== Caenorhabditis elegans B0035.15 Uncharacterized protein B0035.15 [Q17439] ==

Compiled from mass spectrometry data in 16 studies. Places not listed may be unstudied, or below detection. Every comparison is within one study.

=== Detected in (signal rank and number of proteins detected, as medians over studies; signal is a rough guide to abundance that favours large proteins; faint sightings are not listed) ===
  L4 larva; no. 1400 of 6000 (1 study)
  young adult; no. 1500 of 5200 (2 studies, 1400 to 1700)
  whole animal; no. 1900 of 5000 (3 studies, 1400 to 2500)
  whole organism; no. 2100 of 4500 (5 studies, 1200 to 2700)
  whole body; no. 2400 of 5200 (4 studies, 890 to 3100)
  larva; no. 2300 of 3300 (1 study)

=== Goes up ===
  insoluble fraction of lysate from non-synchronized hsp-17 deletion Caenorhabditis elegans heated at 37 °C | added Hsp16.2 vs no added chaperone | 3.4-fold (n=4)